== si:ch211-113a14.11 in Danio rerio [R4GE02] ==

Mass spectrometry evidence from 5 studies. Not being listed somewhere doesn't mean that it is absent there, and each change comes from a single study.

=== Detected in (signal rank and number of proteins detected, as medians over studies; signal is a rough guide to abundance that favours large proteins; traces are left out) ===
larval trunk — rank 5 of 5700 (1 study)
endothelial cells — rank 3 of 2000 (1 study)
eye — rank 68 of 2700 (1 study)
heart atrium — rank 110 of 830 (1 study)

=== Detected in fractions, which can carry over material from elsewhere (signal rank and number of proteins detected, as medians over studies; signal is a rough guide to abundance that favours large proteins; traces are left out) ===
brain, myelin — rank 120 of 480 (1 study)